## WIPF1 (WAS/WASL interacting protein family member 1), Gallus gallus [Q5F3Q7]

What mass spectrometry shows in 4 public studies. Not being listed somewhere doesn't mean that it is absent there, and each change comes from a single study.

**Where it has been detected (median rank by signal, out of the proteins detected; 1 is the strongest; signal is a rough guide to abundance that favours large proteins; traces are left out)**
skeletal muscle: no. 670 of 1000 (1 study)
DT40 cells: no. 1600 of 6100 (1 study)
bursa of Fabricius (Gallus gallus with Reticuloendotheliosis virus): no. 1700 of 5600 (1 study)
liver: no. 2300 of 5300 (1 study)